Os11g0162200 (Cytochrome b-c1 complex subunit 6), Oryza sativa [A0A0P0XZK6]

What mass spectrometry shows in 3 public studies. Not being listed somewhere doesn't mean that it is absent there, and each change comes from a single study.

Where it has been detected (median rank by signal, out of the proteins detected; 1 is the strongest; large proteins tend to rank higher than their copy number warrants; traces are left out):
- shoot (Oryza sativa with Rhizoctonia solani): #2400 of 4300 (1 study)
- seed: #2900 of 6000 (1 study)
- seedling: #2600 of 4200 (1 study)
- shoot: #2700 of 4300 (1 study)

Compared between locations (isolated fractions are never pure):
- seed vs leaf [Oryza sativa]: quantified only in seed (n=3)